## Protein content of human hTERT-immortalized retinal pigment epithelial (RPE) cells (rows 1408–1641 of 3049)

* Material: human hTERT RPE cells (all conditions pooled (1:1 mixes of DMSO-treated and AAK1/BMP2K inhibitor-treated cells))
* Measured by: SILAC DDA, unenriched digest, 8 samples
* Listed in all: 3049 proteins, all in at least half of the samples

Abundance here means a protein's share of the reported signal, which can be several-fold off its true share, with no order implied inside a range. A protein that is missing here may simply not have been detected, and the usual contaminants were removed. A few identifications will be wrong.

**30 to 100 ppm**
* AASDHPPT (L-aminoadipate-semialdehyde dehydrogenase-phosphopantetheinyl transferase) [Q9NRN7]
* ARL6IP5 (PRA1 family protein 3) [O75915]
* ARL8B (ADP-ribosylation factor-like protein 8B) [Q9NVJ2]
* ATP5MG (ATP synthase F(0) complex subunit g, mitochondrial) [O75964]
* ATP6V0D1 (V-type proton ATPase subunit d 1) [P61421]
* ATP6V1C1 (V-type proton ATPase subunit C 1) [P21283]
* ATP6V1F (V-type proton ATPase subunit F) [Q16864]
* BAG6 (Large proline-rich protein BAG6) [P46379]
* BAX (Apoptosis regulator BAX) [Q07812]
* BLMH (Bleomycin hydrolase) [Q13867]
* BRCC3 (Lys-63-specific deubiquitinase BRCC36) [P46736]
* CAB39 (Calcium-binding protein 39) [Q9Y376]
* CARM1 (Histone-arginine methyltransferase CARM1) [Q86X55]
* CASP3 (Caspase-3) [P42574]
* CBFB (Core-binding factor subunit beta) [Q13951]
* CDC5L (Cell division cycle 5-like protein) [Q99459]
* CDK12 (Cyclin-dependent kinase 12) [Q9NYV4]
* CDKN2A (Cyclin-dependent kinase inhibitor 2A) [P42771]
* CERS2 (Ceramide synthase 2) [Q96G23]
* COPS7A (COP9 signalosome complex subunit 7a) [Q9UBW8]
* COPS8 (COP9 signalosome complex subunit 8) [Q99627]
* CRYZ (Quinone oxidoreductase) [Q08257]
* CSK (Tyrosine-protein kinase CSK) [P41240]
* CTNNA2 (Catenin alpha-2) [P26232]
* CUL1 (Cullin-1) [Q13616]
* CUL2 (Cullin-2) [Q13617]
* CYRIB (CYFIP-related Rac1 interactor B) [Q9NUQ9]
* CZIB (CXXC motif containing zinc binding protein) [Q9NWV4]
* DDX18 (ATP-dependent RNA helicase DDX18) [Q9NVP1]
* DHCR24 (Delta(24)-sterol reductase) [Q15392]
* DHX8 (ATP-dependent RNA helicase DHX8) [Q14562]
* DLAT (Dihydrolipoyllysine-residue acetyltransferase component of pyruvate dehydrogenase complex, mitochondrial) [P10515]
* DNAJC11 (DnaJ homolog subfamily C member 11) [Q9NVH1]
* DOCK7 (Dedicator of cytokinesis protein 7) [Q96N67]
* DPM1 (Dolichol-phosphate mannosyltransferase subunit 1) [O60762]
* DST (Dystonin) [Q03001]
* EBNA1BP2 (Probable rRNA-processing protein EBP2) [Q99848]
* EIF2B1 (Translation initiation factor eIF2B subunit alpha) [Q14232]
* ELAC2 (Zinc phosphodiesterase ELAC protein 2) [Q9BQ52]
* EPS8L2 (Epidermal growth factor receptor kinase substrate 8-like protein 2) [Q9H6S3]
* ERAP1 (Endoplasmic reticulum aminopeptidase 1) [Q9NZ08]
* ERLIN1 (Erlin-1) [O75477]
* FIS1 (Mitochondrial fission 1 protein) [Q9Y3D6]
* FKBP2 (Peptidyl-prolyl cis-trans isomerase FKBP2) [P26885]
* FTSJ3 (pre-rRNA 2'-O-ribose RNA methyltransferase FTSJ3) [Q8IY81]
* GAR1 (H/ACA ribonucleoprotein complex subunit 1) [Q9NY12]
* GFM1 (Elongation factor G, mitochondrial) [Q96RP9]
* GFUS (GDP-L-fucose synthase) [Q13630]
* GMPPA (Mannose-1-phosphate guanylyltransferase regulatory subunit alpha) [Q96IJ6]
* GMPPB (Mannose-1-phosphate guanylyltransferase catalytic subunit beta) [Q9Y5P6]
* GPX1 (Glutathione peroxidase 1) [P07203]
* GRWD1 (Glutamate-rich WD repeat-containing protein 1) [Q9BQ67]
* GSTM3 (Glutathione S-transferase Mu 3) [P21266]
* HDGFL2 (Hepatoma-derived growth factor-related protein 2) [Q7Z4V5]
* HEBP1 (Heme-binding protein 1) [Q9NRV9]
* HEBP2 (Heme-binding protein 2) [Q9Y5Z4]
* HIBADH (3-hydroxyisobutyrate dehydrogenase, mitochondrial) [P31937]
* IMPA1 (Inositol monophosphatase 1) [P29218]
* IPO11 (Importin-11) [Q9UI26]
* IVD (Isovaleryl-CoA dehydrogenase, mitochondrial) [P26440]
* KANK2 (KN motif and ankyrin repeat domain-containing protein 2) [Q63ZY3]
* LIMA1 (LIM domain and actin-binding protein 1) [Q9UHB6]
* LPCAT2 (Lysophosphatidylcholine acyltransferase 2) [Q7L5N7]
* LSM3 (U6 snRNA-associated Sm-like protein LSm3) [P62310]
* M6PR (Cation-dependent mannose-6-phosphate receptor) [P20645]
* MAGED2 (Melanoma-associated antigen D2) [Q9UNF1]
* MAP2K1 (Dual specificity mitogen-activated protein kinase kinase 1) [Q02750]
* MAP2K3 (Dual specificity mitogen-activated protein kinase kinase 3) [P46734]
* MAT2B (Methionine adenosyltransferase 2 subunit beta) [Q9NZL9]
* MCMBP (Mini-chromosome maintenance complex-binding protein) [Q9BTE3]
* MEAK7 (MTOR-associated protein MEAK7) [Q6P9B6]
* MGLL (Monoglyceride lipase) [Q99685]
* MRPS22 (Small ribosomal subunit protein mS22) [P82650]
* MRPS27 (Small ribosomal subunit protein mS27) [Q92552]
* MTA2 (Metastasis-associated protein MTA2) [O94776]
* MTX2 (Metaxin-2) [O75431]
* MYEF2 (Myelin expression factor 2) [Q9P2K5]
* NAXE (NAD(P)H-hydrate epimerase) [Q8NCW5]
* NDUFA5 (NADH dehydrogenase [ubiquinone] 1 alpha subcomplex subunit 5) [Q16718]
* NDUFS2 (NADH dehydrogenase [ubiquinone] iron-sulfur protein 2, mitochondrial) [O75306]
* NDUFV1 (NADH dehydrogenase [ubiquinone] flavoprotein 1, mitochondrial) [P49821]
* NEK7 (Serine/threonine-protein kinase Nek7) [Q8TDX7]
* NT5DC1 (5'-nucleotidase domain-containing protein 1) [Q5TFE4]
* NUDCD3 (NudC domain-containing protein 3) [Q8IVD9]
* NUP133 (Nuclear pore complex protein Nup133) [Q8WUM0]
* NUP50 (Nuclear pore complex protein Nup50) [Q9UKX7]
* OCC1 (Overexpressed in colon carcinoma 1 protein) [Q8TAD7]
* P3H3 (Prolyl 3-hydroxylase 3) [Q8IVL6]
* PAIP2 (Polyadenylate-binding protein-interacting protein 2) [Q9BPZ3]
* PDCL3 (Phosducin-like protein 3) [Q9H2J4]
* PELP1 (Proline-, glutamic acid- and leucine-rich protein 1) [Q8IZL8]
* PFDN1 (Prefoldin subunit 1) [O60925]
* PGP (Glycerol-3-phosphate phosphatase) [A6NDG6]
* PLAA (Phospholipase A-2-activating protein) [Q9Y263]
* POFUT1 (GDP-fucose protein O-fucosyltransferase 1) [Q9H488]
* PPID (Peptidyl-prolyl cis-trans isomerase D) [Q08752]
* PPIH (Peptidyl-prolyl cis-trans isomerase H) [O43447]
* PPME1 (Protein phosphatase methylesterase 1) [Q9Y570]
* PPP1CC (Serine/threonine-protein phosphatase PP1-gamma catalytic subunit) [P36873]
* PPP5C (Serine/threonine-protein phosphatase 5) [P53041]
* PRPF40A (Pre-mRNA-processing factor 40 homolog A) [O75400]
* PRRC1 (Protein PRRC1) [Q96M27]
* PRRC2C (Protein PRRC2C) [Q9Y520]
* PSMD9 (26S proteasome non-ATPase regulatory subunit 9) [O00233]
* PYCR2 (Pyrroline-5-carboxylate reductase 2) [Q96C36]
* RAB32 (Ras-related protein Rab-32) [Q13637]
* RALA (Ras-related protein Ral-A) [P11233]
* RBM4 (RNA-binding protein 4) [Q9BWF3]
* RLIG1 (RNA ligase 1) [Q8N999]
* RNF213 (E3 ubiquitin-protein ligase RNF213) [Q63HN8]
* RNPS1 (RNA-binding protein with serine-rich domain 1) [Q15287]
* SCCPDH (Saccharopine dehydrogenase-like oxidoreductase) [Q8NBX0]
* SDF4 (45 kDa calcium-binding protein) [Q9BRK5]
* SEC61B (Protein transport protein Sec61 subunit beta) [P60468]
* SEPHS1 (Selenide, water dikinase 1) [P49903]
* SERPINB8 (Serpin B8) [P50452]
* SFXN3 (Sideroflexin-3) [Q9BWM7]
* SLC25A11 (Mitochondrial 2-oxoglutarate/malate carrier protein) [Q02978]
* SLIRP (SRA stem-loop-interacting RNA-binding protein, mitochondrial) [Q9GZT3]
* SMU1 (WD40 repeat-containing protein SMU1) [Q2TAY7]
* SNRPB2 (U2 small nuclear ribonucleoprotein B'') [P08579]
* SNX1 (Sorting nexin-1) [Q13596]
* SNX9 (Sorting nexin-9) [Q9Y5X1]
* SOAT1 (Sterol O-acyltransferase 1) [P35610]
* SPART (Spartin) [Q8N0X7]
* SRPRA (Signal recognition particle receptor subunit alpha) [P08240]
* SRPRB (Signal recognition particle receptor subunit beta) [Q9Y5M8]
* STT3A (Dolichyl-diphosphooligosaccharide--protein glycosyltransferase subunit STT3A) [P46977]
* SUCLG1 (Succinate--CoA ligase [ADP/GDP-forming] subunit alpha, mitochondrial) [P53597]
* SUCLG2 (Succinate--CoA ligase [GDP-forming] subunit beta, mitochondrial) [Q96I99]
* SUMO1 (Small ubiquitin-related modifier 1) [P63165]
* SV2A (Synaptic vesicle glycoprotein 2A) [Q7L0J3]
* SYAP1 (Synapse-associated protein 1) [Q96A49]
* TBCD (Tubulin-specific chaperone D) [Q9BTW9]
* TCERG1 (Transcription elongation regulator 1) [O14776]
* TELO2 (Telomere length regulation protein TEL2 homolog) [Q9Y4R8]
* TIMM13 (Mitochondrial import inner membrane translocase subunit Tim13) [Q9Y5L4]
* TIMM44 (Mitochondrial import inner membrane translocase subunit TIM44) [O43615]
* TMEM263 (Transmembrane protein 263) [Q8WUH6]
* TOMM20 (Mitochondrial import receptor subunit TOM20 homolog) [Q15388]
* TRA2A (Transformer-2 protein homolog alpha) [Q13595]
* TRIOBP (TRIO and F-actin-binding protein) [Q9H2D6]
* TTLL12 (Tubulin--tyrosine ligase-like protein 12) [Q14166]
* TTN (Titin) [Q8WZ42]
* TUBA4A (Tubulin alpha-4A chain) [P68366]
* TUBB2B (Tubulin beta-2B chain) [Q9BVA1]
* TXNDC9 (Thioredoxin domain-containing protein 9) [O14530]
* UACA (Uveal autoantigen with coiled-coil domains and ankyrin repeats) [Q9BZF9]
* UBA3 (NEDD8-activating enzyme E1 catalytic subunit) [Q8TBC4]
* UBASH3B (Ubiquitin-associated and SH3 domain-containing protein B) [Q8TF42]
* UBE2A (Ubiquitin-conjugating enzyme E2 A) [P49459]
* UBXN2B (UBX domain-containing protein 2B) [Q14CS0]
* UFD1 (Ubiquitin recognition factor in ER-associated degradation protein 1) [Q92890]
* UHRF1 (E3 ubiquitin-protein ligase UHRF1) [Q96T88]
* UQCRB (Cytochrome b-c1 complex subunit 7) [P14927]
* VPS28 (Vacuolar protein sorting-associated protein 28 homolog) [Q9UK41]
* VTA1 (Vacuolar protein sorting-associated protein VTA1 homolog) [Q9NP79]
* WDR12 (Ribosome biogenesis protein WDR12) [Q9GZL7]
* WDR43 (WD repeat-containing protein 43) [Q15061]
* XPO7 (Exportin-7) [Q9UIA9]
* YLPM1 (YLP motif-containing protein 1) [P49750]
* YTHDF2 (YTH domain-containing family protein 2) [Q9Y5A9]

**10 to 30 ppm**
* ACTR10 (Actin-related protein 10) [Q9NZ32]
* AIP (AH receptor-interacting protein) [O00170]
* ATG3 (Ubiquitin-like-conjugating enzyme ATG3) [Q9NT62]
* BCAS2 (Pre-mRNA-splicing factor SPF27) [O75934]
* CELF1 (CUGBP Elav-like family member 1) [Q92879]
* COMMD9 (COMM domain-containing protein 9) [Q9P000]
* CSNK2A2 (Casein kinase II subunit alpha') [P19784]
* CSTF3 (Cleavage stimulation factor subunit 3) [Q12996]
* DAP3 (Small ribosomal subunit protein mS29) [P51398]
* DCTD (Deoxycytidylate deaminase) [P32321]
* DDAH2 (Putative hydrolase DDAH2) [O95865]
* DIS3 (Exosome complex exonuclease RRP44) [Q9Y2L1]
* DOHH (Deoxyhypusine hydroxylase) [Q9BU89]
* DRAP1 (Dr1-associated corepressor) [Q14919]
* EMG1 (Ribosomal RNA small subunit methyltransferase NEP1) [Q92979]
* FAM50A (Protein FAM50A) [Q14320]
* FKBP9 (Peptidyl-prolyl cis-trans isomerase FKBP9) [O95302]
* GNAS (Guanine nucleotide-binding protein G(s) subunit alpha isoforms XLas) [Q5JWF2]
* H1-10 (Histone H1.10) [Q92522]
* HBS1L (HBS1-like protein) [Q9Y450]
* HYPK (Huntingtin-interacting protein K) [Q9NX55]
* ITPA (Inosine triphosphate pyrophosphatase) [Q9BY32]
* JUP (Junction plakoglobin) [P14923]
* MOGS (Mannosyl-oligosaccharide glucosidase) [Q13724]
* MPST (3-mercaptopyruvate sulfurtransferase) [P25325]
* MRPL43 (Large ribosomal subunit protein mL43) [Q8N983]
* NAT10 (RNA cytidine acetyltransferase) [Q9H0A0]
* NDUFA10 (NADH dehydrogenase [ubiquinone] 1 alpha subcomplex subunit 10, mitochondrial) [O95299]
* NDUFS7 (NADH dehydrogenase [ubiquinone] iron-sulfur protein 7, mitochondrial) [O75251]
* NPTN (Neuroplastin) [Q9Y639]
* NSUN2 (RNA cytosine C(5)-methyltransferase NSUN2) [Q08J23]
* NUP160 (Nuclear pore complex protein Nup160) [Q12769]
* OCIAD1 (OCIA domain-containing protein 1) [Q9NX40]
* PLOD3 (Multifunctional procollagen lysine hydroxylase and glycosyltransferase LH3) [O60568]
* PMPCB (Mitochondrial-processing peptidase subunit beta) [O75439]
* PNPO (Pyridoxine-5'-phosphate oxidase) [Q9NVS9]
* POLR1C (DNA-directed RNA polymerases I and III subunit RPAC1) [O15160]
* POLR2B (DNA-directed RNA polymerase II subunit RPB2) [P30876]
* PPP4R1 (Serine/threonine-protein phosphatase 4 regulatory subunit 1) [Q8TF05]
* PRCP (Lysosomal Pro-X carboxypeptidase) [P42785]
* PRKRA (Interferon-inducible double-stranded RNA-dependent protein kinase activator A) [O75569]
* PRPF4 (U4/U6 small nuclear ribonucleoprotein Prp4) [O43172]
* PSMD10 (26S proteasome non-ATPase regulatory subunit 10) [O75832]
* PSMG1 (Proteasome assembly chaperone 1) [O95456]
* RAB21 (Ras-related protein Rab-21) [Q9UL25]
* RAB3GAP2 (Rab3 GTPase-activating protein non-catalytic subunit) [Q9H2M9]
* RAD23A (UV excision repair protein RAD23 homolog A) [P54725]
* RAE1 (mRNA export factor RAE1) [P78406]
* RAVER1 (Ribonucleoprotein PTB-binding 1) [Q8IY67]
* RELA (Transcription factor p65) [Q04206]
* RFC2 (Replication factor C subunit 2) [P35250]
* RFC5 (Replication factor C subunit 5) [P40937]
* RPE (Ribulose-phosphate 3-epimerase) [Q96AT9]
* RPRD1B (Regulation of nuclear pre-mRNA domain-containing protein 1B) [Q9NQG5]
* SEC11A (Signal peptidase complex catalytic subunit SEC11A) [P67812]
* SPAG9 (C-Jun-amino-terminal kinase-interacting protein 4) [O60271]
* SPCS3 (Signal peptidase complex subunit 3) [P61009]
* SRPK1 (SRSF protein kinase 1) [Q96SB4]
* SUCLA2 (Succinate--CoA ligase [ADP-forming] subunit beta, mitochondrial) [Q9P2R7]
* TBL3 (Transducin beta-like protein 3) [Q12788]
* TIPRL (TIP41-like protein) [O75663]
* TMX1 (Thioredoxin-related transmembrane protein 1) [Q9H3N1]
* TOMM70 (Mitochondrial import receptor subunit TOM70) [O94826]
* TRIP13 (Pachytene checkpoint protein 2 homolog) [Q15645]
* TSG101 (Tumor susceptibility gene 101 protein) [Q99816]
* UBLCP1 (Ubiquitin-like domain-containing CTD phosphatase 1) [Q8WVY7]
* UCK2 (Uridine-cytidine kinase 2) [Q9BZX2]
* UFL1 (E3 UFM1-protein ligase 1) [O94874]
* USP10 (Ubiquitin carboxyl-terminal hydrolase 10) [Q14694]
* WDFY1 (WD repeat and FYVE domain-containing protein 1) [Q8IWB7]
* ZC3HAV1 (Zinc finger CCCH-type antiviral protein 1) [Q7Z2W4]
* ZFHX4 (Zinc finger homeobox protein 4) [Q86UP3]